Serum proteome of human patients 4 months after versus during severe COVID-19 with ARDS

Patients hospitalized with severe COVID-19 and acute respiratory distress syndrome gave blood during the acute phase and again about 4 months after infection. Some went on to develop long-term pulmonary dysfunction and others had only residual CT abnormalities. Serum was depleted of its most abundant proteins before proteomic analysis, and the comparison follows the same patients from acute illness to convalescence.

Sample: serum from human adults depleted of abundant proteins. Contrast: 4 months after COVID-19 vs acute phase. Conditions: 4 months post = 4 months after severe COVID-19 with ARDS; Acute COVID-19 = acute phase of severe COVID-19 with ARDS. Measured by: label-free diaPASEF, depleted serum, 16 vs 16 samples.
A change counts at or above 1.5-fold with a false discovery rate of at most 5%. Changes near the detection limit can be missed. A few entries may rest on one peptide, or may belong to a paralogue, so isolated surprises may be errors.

Of 629 proteins tested, 87 were higher and 87 lower in “4 months post” than in “Acute COVID-19”.

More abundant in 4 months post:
• Peptidase inhibitor 16 (PI16): 6.2-fold, 16/16 agree
• Cartilage oligomeric matrix protein (COMP): 5.7-fold, 16/16 agree
• Thrombospondin-4 (THBS4): 5.2-fold, 16/16 agree
• Insulin-like growth factor 1 (IGF1): 4.2-fold, 16/16 agree
• ICOS ligand (ICOSLG): 3.9-fold, 16/16 agree
• Cartilage acidic protein 1 (CRTAC1): 3.5-fold, 16/16 agree
• Apolipoprotein A-IV (APOA4): 3.4-fold, 16/16 agree
• Lumican (LUM): 3.3-fold, 16/16 agree
• Contactin-1 (CNTN1): 3.2-fold, 16/16 agree
• Periostin (POSTN): 2.9-fold, 16/16 agree
• Tenascin-X (TNXB): 2.8-fold, 16/16 agree
• Gelsolin (GSN): 2.8-fold, 16/16 agree
• Insulin-like growth factor-binding protein 3 (IGFBP3): 2.8-fold, 16/16 agree
• Exostosin-like 2 (EXTL2): 2.7-fold, 16/16 agree
• Target of Nesh-SH3 (ABI3BP): 2.7-fold, 16/16 agree
• Tetranectin (CLEC3B): 2.6-fold, 16/16 agree
• Alpha-2-HS-glycoprotein (AHSG): 2.5-fold, 16/16 agree
• BDNF/NT-3 growth factors receptor (NTRK2): 2.5-fold, 15/15 agree
• Phosphatidylethanolamine-binding protein 4 (PEBP4): 2.4-fold, 16/16 agree
• Fibroblast growth factor receptor 1 (FGFR1): 2.4-fold, 16/16 agree
• Complement receptor type 2 (CR2): 2.4-fold, 15/16 agree
• CD109 antigen (CD109): 2.3-fold, 15/16 agree
• Immunoglobulin superfamily containing leucine-rich repeat protein (ISLR): 2.3-fold, 16/16 agree
• Complement component C1q receptor (CD93): 2.3-fold, 16/16 agree
• N-acetylmuramoyl-L-alanine amidase (PGLYRP2): 2.3-fold, 16/16 agree
• Amine oxidase [copper-containing] 3 (AOC3): 2.2-fold, 15/16 agree
• Integrin beta-1 (ITGB1): 2.2-fold, 16/16 agree
• Transmembrane glycoprotein NMB (GPNMB): 2.2-fold, 12/13 agree
• Alpha-N-acetylglucosaminidase (NAGLU): 2.2-fold, 16/16 agree
• Kallistatin (SERPINA4): 2.1-fold, 16/16 agree
• Histidine-rich glycoprotein (HRG): 2.1-fold, 16/16 agree
• Neuronal growth regulator 1 (NEGR1): 2.1-fold, 14/14 agree
• Cell surface glycoprotein MUC18 (MCAM): 2.1-fold, 16/16 agree
• Cadherin-6 (CDH6): 2-fold, 15/16 agree
• Neural cell adhesion molecule L1-like protein (CHL1): 2-fold, 16/16 agree
• Dipeptidyl peptidase 4 (DPP4): 2-fold, 14/16 agree
• Insulin-like growth factor 2 (IGF2): 2-fold, 15/16 agree
• Prenylcysteine oxidase 1 (PCYOX1): 2-fold, 15/16 agree
• Receptor-type tyrosine-protein phosphatase gamma (PTPRG): 2-fold, 16/16 agree
• Exostosin-1 (EXT1): 2-fold, 14/15 agree
• Sushi, nidogen and EGF-like domain-containing protein 1 (SNED1): 2-fold, 15/16 agree
• Attractin (ATRN): 1.9-fold, 16/16 agree
• Cadherin-13 (CDH13): 1.9-fold, 16/16 agree
• Fibulin-1 (FBLN1): 1.9-fold, 16/16 agree
• Ly6/PLAUR domain-containing protein 3 (LYPD3): 1.9-fold, 12/12 agree
• Cysteine-rich secretory protein 3 (CRISP3): 1.9-fold, 16/16 agree
• Hepatocyte growth factor activator serine protease (HGFAC): 1.9-fold, 15/16 agree
• Insulin-like growth factor-binding protein complex acid labile subunit (IGFALS): 1.9-fold, 15/16 agree
• Afamin (AFM): 1.9-fold, 16/16 agree
• Mimecan (OGN): 1.9-fold, 14/14 agree
• Cadherin-5 (CDH5): 1.9-fold, 16/16 agree
• Angiotensin-converting enzyme (ACE): 1.8-fold, 14/15 agree
• ADAMTS-like protein 4 (ADAMTSL4): 1.8-fold, 15/16 agree
• Voltage-dependent calcium channel subunit alpha-2/delta-1 (CACNA2D1): 1.8-fold, 15/16 agree
• Complement factor D (CFD): 1.8-fold, 16/16 agree
• Neogenin (NEO1): 1.8-fold, 16/16 agree
• Collagen alpha-3(VI) chain (COL6A3): 1.8-fold, 16/16 agree
• Plasma serine protease inhibitor (SERPINA5): 1.8-fold, 13/16 agree
• Di-N-acetylchitobiase (CTBS): 1.7-fold, 16/16 agree
• Endothelial protein C receptor (PROCR): 1.7-fold, 16/16 agree
• Retinol-binding protein 4 (RBP4): 1.7-fold, 16/16 agree
• Properdin (CFP): 1.7-fold, 15/16 agree
• Mast/stem cell growth factor receptor Kit (KIT): 1.7-fold, 16/16 agree
• Neurogenic locus notch homolog protein 1 (NOTCH1): 1.7-fold, 11/11 agree
• Neurogenic locus notch homolog protein 2 (NOTCH2): 1.7-fold, 15/16 agree
• Inter-alpha-trypsin inhibitor heavy chain H2 (ITIH2): 1.7-fold, 16/16 agree
• EGF-containing fibulin-like extracellular matrix protein 1 (EFEMP1): 1.7-fold, 16/16 agree
• Adiponectin (ADIPOQ): 1.7-fold, 14/16 agree
• Phosphatidylinositol-glycan-specific phospholipase D (GPLD1): 1.7-fold, 14/16 agree
• Xaa-Pro dipeptidase (PEPD): 1.6-fold, 16/16 agree
• CD44 antigen (CD44): 1.6-fold, 16/16 agree
• Noelin (OLFM1): 1.6-fold, 16/16 agree
• Cholinesterase (BCHE): 1.6-fold, 16/16 agree
• Macrophage colony-stimulating factor 1 receptor (CSF1R): 1.6-fold, 15/16 agree
• Lymphatic vessel endothelial hyaluronic acid receptor 1 (LYVE1): 1.6-fold, 16/16 agree
• Receptor-type tyrosine-protein phosphatase eta (PTPRJ): 1.6-fold, 16/16 agree
• Basement membrane-specific heparan sulfate proteoglycan core protein (HSPG2): 1.6-fold, 16/16 agree
• Sex hormone-binding globulin (SHBG): 1.6-fold, 15/16 agree
• Roundabout homolog 4 (ROBO4): 1.6-fold, 15/16 agree
• Multiple epidermal growth factor-like domains protein 8 (MEGF8): 1.6-fold, 16/16 agree
• Lysosome-associated membrane glycoprotein 1 (LAMP1): 1.6-fold, 16/16 agree
• Prostaglandin-H2 D-isomerase (PTGDS): 1.6-fold, 15/16 agree
• Albumin (ALB): 1.6-fold, 13/16 agree
• Reversion-inducing cysteine-rich protein with Kazal motifs (RECK): 1.5-fold, 15/16 agree
• Beta-2-glycoprotein 1 (APOH): 1.5-fold, 16/16 agree
• Biotinidase (BTD): 1.5-fold, 15/16 agree
• Fibroleukin (FGL2): 1.5-fold, 14/16 agree

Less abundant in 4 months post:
• Serum amyloid A-2 protein (SAA2): 37-fold, 14/14 agree
• Serum amyloid A-1 protein (SAA1): 32-fold, 16/16 agree
• C-reactive protein (CRP): 26-fold, 16/16 agree
• Immunoglobulin heavy variable 1-58 (IGHV1-58): 24-fold, 15/15 agree
• Alpha-1-acid glycoprotein 1 (ORM1): 17-fold, 16/16 agree
• Haptoglobin (HP): 15-fold, 16/16 agree
• Alpha-1-acid glycoprotein 2 (ORM2): 12-fold, 16/16 agree
• Alpha-1-antitrypsin (SERPINA1): 11-fold, 16/16 agree
• Histone H4 (H4C1): 7-fold, 12/13 agree
• Leucine-rich alpha-2-glycoprotein (LRG1): 5.5-fold, 16/16 agree
• Lipopolysaccharide-binding protein (LBP): 4.2-fold, 16/16 agree
• Proteasome subunit alpha type-2 (PSMA2): 4-fold, 12/12 agree
• Proteasome subunit beta type-2 (PSMB2): 3.7-fold, 10/10 agree
• Proteasome subunit alpha type-6 (PSMA6): 3.5-fold, 15/15 agree
• Transketolase (TKT): 3.3-fold, 16/16 agree
• Proteasome subunit beta type-1 (PSMB1): 3.2-fold, 9/9 agree
• Glucose-6-phosphate isomerase (GPI): 3.1-fold, 15/15 agree
• Proteasome subunit beta type-4 (PSMB4): 2.9-fold, 10/10 agree
• von Willebrand factor (VWF): 2.9-fold, 15/16 agree
• Alpha-1-antichymotrypsin (SERPINA3): 2.7-fold, 16/16 agree
• Proteasome subunit alpha type-1 (PSMA1): 2.7-fold, 14/14 agree
• Proteasome subunit alpha type-5 (PSMA5): 2.6-fold, 8/8 agree
• Glutathione hydrolase 1 proenzyme (GGT1): 2.6-fold, 7/7 agree
• Haptoglobin-related protein (HPR): 2.5-fold, 14/15 agree
• UTP--glucose-1-phosphate uridylyltransferase (UGP2): 2.5-fold, 5/5 agree
• Proteasome subunit alpha type-4 (PSMA4): 2.5-fold, 5/5 agree
• Proteasome subunit alpha type-7 (PSMA7): 2.4-fold, 15/15 agree
• 14-3-3 protein gamma (YWHAG): 2.4-fold, 8/8 agree
• Proteasome subunit alpha type-3 (PSMA3): 2.4-fold, 11/11 agree
• Insulin-like growth factor-binding protein 2 (IGFBP2): 2.4-fold, 16/16 agree
• Immunoglobulin lambda variable 3-19 (IGLV3-19): 2.2-fold, 10/10 agree
• Complement component C9 (C9): 2.2-fold, 16/16 agree
• V-set and immunoglobulin domain-containing protein 4 (VSIG4): 2.2-fold, 8/8 agree
• Proteasome subunit beta type-8 (PSMB8): 2.2-fold, 3/3 agree
• Inter-alpha-trypsin inhibitor heavy chain H3 (ITIH3): 2.1-fold, 16/16 agree
• Cathepsin G (CTSG): 2.1-fold, 9/10 agree
• Leukotriene A-4 hydrolase (LTA4H): 2.1-fold, 16/16 agree
• Protein S100-A4 (S100A4): 2-fold, 9/10 agree
• Serum amyloid A-4 protein (SAA4): 2-fold, 14/16 agree
• Proteasome subunit beta type-6 (PSMB6): 2-fold, 13/13 agree
• Cystatin-B (CSTB): 2-fold, 8/8 agree
• 14-3-3 protein epsilon (YWHAE): 2-fold, 11/11 agree
• Alkaline phosphatase, tissue-nonspecific isozyme (ALPL): 2-fold, 9/9 agree
• Osteoclast-associated immunoglobulin-like receptor (OSCAR): 2-fold, 10/11 agree
• Proteasome subunit beta type-3 (PSMB3): 2-fold, 3/3 agree
• Protein S100-A8 (S100A8): 1.9-fold, 14/16 agree
• Cadherin-2 (CDH2): 1.9-fold, 16/16 agree
• Vinculin (VCL): 1.9-fold, 16/16 agree
• Leukocyte immunoglobulin-like receptor subfamily A member 3 (LILRA3): 1.9-fold, 11/12 agree
• Ficolin-2 (FCN2): 1.9-fold, 12/15 agree
• Transaldolase (TALDO1): 1.9-fold, 16/16 agree
• Actin, cytoplasmic 2 (ACTG1): 1.9-fold, 13/16 agree
• Beta-actin-like protein 2 (ACTBL2): 1.9-fold, 15/16 agree
• Aspartate aminotransferase, cytoplasmic (GOT1): 1.8-fold, 14/15 agree
• Galectin-3-binding protein (LGALS3BP): 1.8-fold, 14/16 agree
• Immunoglobulin heavy constant alpha 1 (IGHA1): 1.8-fold, 15/16 agree
• Calreticulin (CALR): 1.8-fold, 16/16 agree
• N-acetylglucosamine-1-phosphotransferase subunit gamma (GNPTG): 1.8-fold, 9/11 agree
• Coagulation factor IX (F9): 1.8-fold, 14/16 agree
• Catalase (CAT): 1.8-fold, 13/16 agree
• Proteoglycan 4 (PRG4): 1.8-fold, 15/16 agree
• Immunoglobulin lambda constant 2 (IGLC2): 1.8-fold, 15/16 agree
• Immunoglobulin kappa variable 4-1 (IGKV4-1): 1.7-fold, 12/15 agree
• Protein S100-A9 (S100A9): 1.7-fold, 14/16 agree
• Immunoglobulin heavy variable 3-7 (IGHV3-7): 1.7-fold, 11/13 agree
• Immunoglobulin lambda-like polypeptide 5 (IGLL5): 1.7-fold, 6/8 agree
• Neutrophil defensin 1 (DEFA1): 1.7-fold, 13/16 agree
• 14-3-3 protein zeta/delta (YWHAZ): 1.7-fold, 12/15 agree
• Plastin-2 (LCP1): 1.7-fold, 16/16 agree
• Platelet factor 4 variant (PF4V1): 1.7-fold, 14/16 agree
• Complement factor H-related protein 5 (CFHR5): 1.7-fold, 11/14 agree
• Mannan-binding lectin serine protease 2 (MASP2): 1.6-fold, 16/16 agree
• Plasma protease C1 inhibitor (SERPING1): 1.6-fold, 16/16 agree
• Heat shock cognate 71 kDa protein (HSPA8): 1.6-fold, 14/15 agree
• Endoplasmic reticulum aminopeptidase 1 (ERAP1): 1.6-fold, 13/15 agree
• Mannosyl-oligosaccharide 1,2-alpha-mannosidase IA (MAN1A1): 1.6-fold, 15/16 agree
• Oncoprotein-induced transcript 3 protein (OIT3): 1.6-fold, 15/16 agree
• Metalloproteinase inhibitor 1 (TIMP1): 1.6-fold, 15/16 agree
• 14-3-3 protein beta/alpha (YWHAB): 1.6-fold, 13/16 agree
• ADAMTS-like protein 2 (ADAMTSL2): 1.6-fold, 15/16 agree
• Fructose-bisphosphate aldolase A (ALDOA): 1.6-fold, 15/16 agree
• Adhesion G-protein coupled receptor G6 (ADGRG6): 1.6-fold, 15/16 agree
• Lithostathine-1-alpha (REG1A): 1.5-fold, 13/15 agree
• Protein Z-dependent protease inhibitor (SERPINA10): 1.5-fold, 16/16 agree
• Fumarylacetoacetase (FAH): 1.5-fold, 13/16 agree
• Macrophage migration inhibitory factor (MIF): 1.5-fold, 11/13 agree

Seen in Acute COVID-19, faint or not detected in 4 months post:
• Pentraxin-related protein PTX3 (PTX3): 13/16 replicates

The largest decreases from the acute phase are classic acute-phase reactants made by the liver during inflammation, including serum amyloid A1 and A2, C-reactive protein, orosomucoid, LBP and LRG1. Histone H4 and proteasome subunits are also higher in acute serum, consistent with cell damage during severe illness. Extracellular matrix proteins such as COMP, thrombospondin-4, lumican and periostin, along with IGF1 and IGFBP3, are higher at 4 months; haptoglobin, alpha-1-antitrypsin and orosomucoid are partly removed by the depletion column, so their fold changes are less reliable.